== sufS (Cysteine desulfurase) in Haloferax volcanii ==

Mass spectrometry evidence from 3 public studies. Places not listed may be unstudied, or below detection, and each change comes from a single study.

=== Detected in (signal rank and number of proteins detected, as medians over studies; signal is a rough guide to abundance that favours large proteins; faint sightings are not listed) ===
cultured cells [#270 of 2100 (2 studies, 130 to 400)]

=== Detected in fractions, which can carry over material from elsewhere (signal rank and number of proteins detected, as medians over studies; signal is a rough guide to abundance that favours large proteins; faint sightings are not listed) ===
cultured cells, soluble fraction [#170 of 2200 (1 study)]
cultured cells, membranes [#280 of 2200 (1 study)]